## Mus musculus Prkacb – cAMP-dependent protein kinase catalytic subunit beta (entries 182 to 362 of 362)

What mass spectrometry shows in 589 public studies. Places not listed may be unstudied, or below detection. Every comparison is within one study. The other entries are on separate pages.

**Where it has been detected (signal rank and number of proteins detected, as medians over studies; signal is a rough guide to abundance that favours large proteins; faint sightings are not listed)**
  kidney: rank 2400 of 5900 (16 studies, middle half 1500 to 3300)
  gastruloids: rank 2300 of 5000 (1 study)
  N9 microglia: rank 2600 of 6300 (1 study)
  olfactory bulb: rank 2200 of 4800 (2 studies, 1200 to 3200)
  large intestine: rank 2800 of 7300 (1 study)
  heart: rank 2200 of 4800 (15 studies, middle half 1500 to 2600)
  reprogrammed hepatocytes: rank 2000 of 3800 (1 study)
  LLC cells: rank 2400 of 5500 (1 study)
  liver: rank 2500 of 5700 (47 studies, middle half 1700 to 3300)
  small cell lung cancer cells: rank 2500 of 5700 (1 study)
  dorsal root ganglion: rank 3000 of 7900 (3 studies, 2400 to 3700)
  neural progenitor cells: rank 2200 of 4300 (2 studies, 1600 to 2900)
  sciatic nerve: rank 2800 of 6700 (4 studies, 1400 to 4900)
  cortical GFP-negative cells: rank 1900 of 3200 (1 study)
  granulosa cells: rank 2000 of 3200 (1 study)
  GT1-7 cells: rank 2100 of 3700 (1 study)
  small intestine: rank 2700 of 6000 (2 studies, 2100 to 3300)
  MIN6 cells: rank 3200 of 8300 (1 study)
  immortalized bone marrow-derived macrophages: rank 2500 of 5100 (3 studies, 2000 to 2800)
  embryo head: rank 3100 of 7400 (1 study)
  astrocytes: rank 3000 of 6800 (2 studies, 1900 to 4100)
  lineage-negative bone marrow cells: rank 2300 of 4000 (1 study)
  LM3 cells: rank 2900 of 5800 (1 study)
  full-grown oocytes: rank 2500 of 4200 (1 study)
  gonadal adipose tissue: rank 3100 of 6400 (1 study)
  activated CD4+ T cells: rank 2700 of 4800 (1 study)
  neural stem cells: rank 2500 of 4000 (3 studies, 1400 to 4100)
  gastric epithelial cells: rank 2600 of 4400 (1 study)
  anterior presomitic mesoderm: rank 3400 of 7500 (1 study)
  Th17 cells: rank 3100 of 6000 (1 study)
  glomeruli: rank 4000 of 9700 (1 study)
  NCU10K cells: rank 2400 of 3600 (1 study)
  iKras PDAC cells: rank 2900 of 5100 (1 study)
  jejunum: rank 3600 of 7600 (2 studies, 2300 to 4800)
  preosteoclasts: rank 3000 of 5600 (1 study)
  retinal progenitor cells: rank 2800 of 4700 (1 study)
  leukemia stem cells: rank 3200 of 6100 (2 studies, 1400 to 5100)
  posterior presomitic mesoderm: rank 3600 of 7400 (1 study)
  BMA3.1A7 cells: rank 3100 of 5500 (1 study)
  mIMCD3 cells: rank 3100 of 5500 (1 study)
  spinal cord stem cell cultures: rank 3000 of 4900 (1 study)
  Pfa1 cells: rank 2800 of 4100 (1 study)
  somites: rank 3800 of 7500 (1 study)
  Hepa 1-6 cells: rank 3500 of 6100 (2 studies, 2500 to 4400)
  peritoneal exudate cells: rank 3100 of 4700 (1 study)
  activated splenocytes: rank 3200 of 5000 (1 study)
  embryonic stem cells: rank 3600 of 6600 (8 studies, middle half 2500 to 4200)
  colon epithelial cells: rank 3900 of 7300 (2 studies, 3500 to 4300)
  B16-F10 cells: rank 4000 of 7400 (1 study)
  fibroblasts: rank 3700 of 6400 (2 studies, 3300 to 4000)
  right atrium: rank 3400 of 5500 (2 studies, 3400 to 3500)
  pancreatic cancer organoids: rank 3300 of 5100 (1 study)
  hepatocytes: rank 3900 of 6600 (3 studies, 1800 to 4300)
  MutuDC cells: rank 3900 of 6400 (1 study)
  spermatocytes: rank 4100 of 7000 (1 study)
  MH22a cells: rank 4200 of 6300 (1 study)
  forearm bone: rank 4300 of 6400 (1 study)
  spermatogonia: rank 4900 of 7300 (1 study)
  intestinal epithelial cells: rank 5100 of 7300 (1 study)
  mammary xenograft tumor (Homo sapiens with Mus musculus): rank 5500 of 8100 (1 study)

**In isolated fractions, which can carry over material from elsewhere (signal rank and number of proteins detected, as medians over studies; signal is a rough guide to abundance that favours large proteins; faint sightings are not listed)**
  brain endothelial cells, extracellular vesicles: rank 77 of 4900 (1 study)
  striatum, synaptosomes: rank 320 of 7800 (1 study)
  cerebral cortex, cytosol: rank 340 of 8200 (1 study)
  striatum synaptosomes, synaptosomes: rank 210 of 2500 (1 study)
  brain, synaptic vesicles: rank 240 of 3100 (1 study)
  gastrocnemius muscle, soluble fraction: rank 300 of 4300 (1 study)
  cortical neurons, membranes: rank 210 of 1900 (1 study)
  hippocampus, cytosol: rank 460 of 7800 (1 study)
  cerebral cortex, synaptosomes: rank 530 of 6400 (2 studies, 410 to 650)
  brain, extracellular vesicles: rank 380 of 2900 (2 studies)
  T-cell blasts, T-cell immunological synaptosomes: rank 440 of 3300 (1 study)
  brain, synaptoneurosomes: rank 530 of 4300 (1 study)
  cortical neuron neurites, neurites: rank 590 of 4500 (1 study)
  cortical neuron soma, soma: rank 680 of 5800 (1 study)
  brain microvessels, microvascular fragments: rank 930 of 9100 (1 study)
  forebrain, integral membranes: rank 440 of 1900 (1 study)
  lung, extracellular vesicles: rank 520 of 2600 (1 study)
  striatum, synaptic membranes: rank 550 of 2700 (2 studies, 410 to 690)
  bone marrow, cytoplasm: rank 940 of 7300 (1 study)
  lung, nuclear extract: rank 940 of 7400 (1 study)
  brain and spinal cord, myelin: rank 740 of 4400 (1 study)
  cerebral cortex, synaptic fraction: rank 460 of 1700 (1 study)
  hippocampus, synaptosomes: rank 830 of 5000 (3 studies, 630 to 1100)
  cerebellum, synaptic membranes: rank 660 of 3000 (1 study)
  urinary bladder, integral membranes: rank 520 of 1800 (1 study)
  cerebral cortex, synaptoneurosomes: rank 1200 of 8600 (1 study)
  tail tendon, soluble fraction: rank 680 of 2600 (1 study)
  brain, membranes: rank 880 of 4000 (2 studies, 670 to 1100)
  brain, mitochondria: rank 710 of 2500 (2 studies, 500 to 920)
  prefrontal cortex, synaptic membranes: rank 790 of 3100 (1 study)
  frontal cortex, synaptosomes: rank 810 of 3100 (1 study)
  T-cell blasts, exosomes: rank 920 of 3500 (1 study)
  GT1-7 cells, mitochondria: rank 920 of 3400 (1 study)
  dermal microvascular endothelial cells, extracellular vesicles: rank 930 of 3300 (1 study)
  synaptosomes: rank 900 of 3000 (1 study)
  heart left ventricle, soluble fraction: rank 1200 of 5500 (1 study)
  C2C12 cells, cytoplasm: rank 1400 of 6900 (1 study)
  inferior colliculus, synaptosome-enriched P2 fraction: rank 1200 of 4700 (1 study)
  bone marrow, membranes: rank 1800 of 8500 (1 study)
  liver, cytoplasm: rank 1700 of 6600 (1 study)

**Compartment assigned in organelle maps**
  cytosol: RAW264.7 cells
  plasma membrane: E14TG2a cells

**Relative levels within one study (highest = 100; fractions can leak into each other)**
  right ventricle 100, right atrium 61, left atrium 38, left ventricle 36
  brain 100, kidney 32, liver 28
  spleen 100, lung 93, thymus 88, kidney 16
  brain 100, liver 45, kidney 44
  brain 100, lung 54, stomach 29, large intestine 27, down to liver 9
  dorsal spinal cord 100, sciatic nerve 54, dorsal root ganglion 50, paw skin 21
  fractions of neural stem cells: cytosol 100, whole 66, nucleus 42
  fractions of 4T1 cells: large extracellular vesicles 100, small extracellular vesicles 84, 2800 g pellet 58, blebbisomes 39, down to motile vesicles 22

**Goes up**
  4 weeks high-fat diet then 4 weeks chow vs 8 weeks regular chow [epididymal visceral white adipose tissue of mice]: 2.4x (n=5)
  96 h vs 0 h [mouse embryonic stem cell-derived gastruloids]: 1.5x (n=3)
  120 h vs 0 h [mouse embryonic stem cell-derived gastruloids]: 1.8x (n=3)
  48 h vs 0 h [mouse embryonic stem cell-derived gastruloids]: 1.9x (n=3)
  72 h vs 0 h [mouse embryonic stem cell-derived gastruloids]: 2.1x (n=3)
  unilateral ureteral obstruction vs sham operation [kidney of adult mice]: 1.9x (n=5)
  hepatocyte-specific Atg7 knockout vs control [cytoplasmic fraction of livers from 3-month-old C57BL/6 mice]: 3.3x
  hepatocyte Atg7 knockout with p62 S351A vs control [cytoplasmic fraction of livers from 3-month-old C57BL/6 mice]: 2.8x
  hepatocyte Atg7 knockout with p62 T352A vs control [cytoplasmic fraction of livers from 3-month-old C57BL/6 mice]: 2x
  HCC recurrence vs no recurrence [distant normal liver tissue of mice with hepatocellular carcinoma]: 2.2x (n=7)
  32 °C vs 37 °C, both in 350 mOsm/l medium [quiescent primary lung fibroblasts from mice, grown to confluence in culture]: 1.3x (n=2)
  brigatinib vs DMSO [mouse lung tumor-derived cells expressing Eml4-Alk variant 1]: 2.9x (n=4)
  osmotic stress (sucrose 450 mosm/L, 24 h) vs control medium, both Bpgm knockdown [mouse embryonic fibroblast (MEF) cells]: 1.6x (n=5)
  4F mini-oocytes (day 21) vs in vivo fully grown oocytes [oocyte-like cells (mini-oocytes) induced in culture from mouse embryonic stem cells vs fully grown oocytes collected from ovaries of mice]: 31x (n=3)
  8F mini-oocytes (day 21) vs in vivo fully grown oocytes [oocyte-like cells (mini-oocytes) induced in culture from mouse embryonic stem cells vs fully grown oocytes collected from ovaries of mice]: 30x (n=3)
  P0 vs E17 [neocortex lysate of CD-1 mice]: 1.5x (n=3)
  E17 vs E15.5 [polysome fraction from neocortex of CD-1 mice]: 1.9x (n=3)
  beta-cell Atg7 knockout vs littermate control [islets of Langerhans from young adult mice]: 2.4x (n=3)
  4 weeks vs 1 week of age [spleen of C57BL/6J mice]: 1.6x (n=10)
  NHWD870 (4 mg/kg, 3 weeks) vs untreated [testis of six-week-old male C57 mice]: 1.5x (n=3)

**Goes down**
  LPS + IL-4 stimulation vs naive [primary B cells from mouse lymph nodes, activated in culture]: 2x (n=3)
  activated vs naive [primary B cells from mouse lymph nodes]: 2.1x (n=3)
  LPS and IL-4 (24 h) vs naive [CD19+ B cells sorted from lymph nodes of adult C57BL/6 mice]: 2.2x (n=3)
  anti-CD40 + IL-4 (40 h) vs naive [B cells purified from lymph nodes of adult C57BL/6 mice]: 2.2x (n=3)
  anti-IgM (40 h) vs naive [B cells purified from lymph nodes of adult C57BL/6 mice]: 2.1x (n=3)
  anti-IgM + anti-CD40 (40 h) vs naive [B cells purified from lymph nodes of adult C57BL/6 mice]: 2.7x (n=3)
  anti-IgM + anti-CD40 + IL-4 (40 h) vs naive [B cells purified from lymph nodes of adult C57BL/6 mice]: 2.7x (n=3)
  anti-IgM + IL-4 (40 h) vs naive [B cells purified from lymph nodes of adult C57BL/6 mice]: 2.5x (n=3)
  CD3/CD28 activation for 24 h vs non-stimulated, empty vector [primary CD4+ T cells from mice transduced with an empty vector]: 1.5x (n=4)
  CD3/CD28 activation for 48 h vs non-stimulated, empty vector [primary CD4+ T cells from mice transduced with an empty vector]: 2x (n=4)
  CD3/CD28 stimulation for 48 h vs not stimulated, Foxk1 knockout [CD8+ T cells from wild-type mice]: 2.1x (n=4)
  DSS colitis day 80 vs healthy [decellularized extracellular matrix of colon from mice]: 1.9x (n=5)
  Lonp1 siRNA knockdown (48 h) vs non-targeting siRNA [immortalized mouse embryonic fibroblasts]: quantified only in control (n=3)
  COX10 knockout vs wild type [gastrocnemius muscle of adult male mice]: 2.5x (n=3)
  wild-type Citrobacter rodentium infection vs uninfected [intestinal epithelial cells isolated from the colon of mice]: 1.3x (n=2)
  AML1-ETO-driven vs MLL-AF9-driven leukemia [leukemia stem cell-enriched GFP+Kit+ bone marrow cells from mice transplanted with LSK cells transduced with an oncogene]: 1.7x (n=4)
  p62 T352A knock-in vs p62 wild type, both with hepatocyte Atg7 knockout [cytoplasmic fraction of livers from 3-month-old C57BL/6 mice]: 1.7x
  24 h activation with anti-CD3/CD28 vs resting, young mice [naive CD4+ T cells purified from spleens of mice]: 1.6x (n=3)
  valinomycin vs vehicle [mouse NIH-3T3 fibroblasts]: quantified only in DMSO control (n=3)
  postnatal day 5 vs day 2 [oocytes isolated from mouse ovaries]: 1.5x (n=6)
  postnatal day 15 vs day 10 [oocytes isolated from mouse ovaries]: 3.5x (n=6)
  zygotene vs leptotene spermatocytes [sorted male germ cells from mouse testis]: 1.9x (n=3)
  early pachytene vs zygotene spermatocytes [sorted male germ cells from mouse testis]: 1.5x (n=3)
  activated (CD11a-positive) vs control (CD11a-negative) CD4+ T cells, in wild-type mice [flow-sorted splenic CD4+ T cells from Plasmodium chabaudi-infected mice at day 6 of infection]: 2.1x (n=3)
  activated (CD11a-positive) vs control (CD11a-negative) CD4+ T cells, in P2rx7 knockout mice [flow-sorted splenic CD4+ T cells from Plasmodium chabaudi-infected mice at day 6 of infection]: 2.6x (n=3)
  exercise training vs sedentary [triceps muscle of mice]: 1.9x (n=5)

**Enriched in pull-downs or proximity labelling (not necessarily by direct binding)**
  Anxa1-Cre APEX2 pull-down vs Cre-negative control, Lrrk2 G2019S vehicle [streptavidin pull-downs of APEX2-biotinylated proteins from the striatum of adult mice with Anxa1-Cre-targeted dopamine axons]: quantified only in G2019S vehicle (n=3)

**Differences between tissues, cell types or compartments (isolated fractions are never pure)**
  MoVes vs small EVs [extracellular vesicles from mouse 4T1 breast cancer cells]: 3.4x lower (n=3)
  MoVes vs large EVs [extracellular vesicles from mouse 4T1 breast cancer cells]: 5.2x lower (n=3)
  brain capillary fraction vs whole brain lysate [Mus musculus]: 8x lower (n=4)
  isolated brain endothelial cells vs full brain tissue [Mus musculus]: 1.8x lower (n=4)
  cTECs vs mTECs [Mus musculus]: 1.4x higher (n=3)
  distal vs proximal colon epithelium [Mus musculus]: 1.7x higher (n=4)
  dorsal spinal cord vs dorsal root ganglia [Mus musculus]: 2x higher (n=6)
  BFP-positive vs reporter-negative cells [FACS-sorted cells from mouse embryonic stem cell-derived gastruloids]: 2x lower (n=3)
  hippocampus vs cerebral cortex [Mus musculus]: 1.6x lower (n=16)
  kidney vs brain [Mus musculus]: 3.2x lower (n=2)
  kidney vs brain [Mus musculus]: 2.3x lower (n=2)
  liver vs brain [Mus musculus]: 3.5x lower (n=2)
  liver vs brain [Mus musculus]: 2.3x lower (n=2)
  lung vs kidney [Mus musculus]: 5.1x higher (n=3)
  lung vs liver, ZT7 [Mus musculus nuclear extract]: 3x higher (n=3)
  nucleus vs whole cell input [mouse neural stem cells]: 1.5x lower (n=4)
  nucleus vs cytosol [mouse neural stem cells]: 2.1x lower (n=4)
  sorted mast cells vs total peritoneal exudate cells [Mus musculus]: 7.7x higher (n=6)
  preCFU-E vs preMegE, both wild type [Mus musculus]: 1.5x lower (n=3)
  TIS vs parental cell lysate [Mus musculus T-cell blasts]: 3.4x higher (n=3)
  TIS vs parental cell lysate [Mus musculus T-cell blasts]: 2.2x higher (n=3)
  exosomes vs parental cell lysate [Mus musculus T-cell blasts]: 1.5x higher (n=3)

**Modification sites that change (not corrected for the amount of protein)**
  S322 phosphorylation (P68181): 32 °C vs 37 °C, both in 350 mOsm/l medium [quiescent primary lung fibroblasts from mice, grown to confluence in culture]: 1.4x higher (n=2)
  T198 phosphorylation (P68181): P301S (PS19) tauopathy model vs wild type [brain (anterior left hemisphere) of mice]: 1.7x lower (n=4)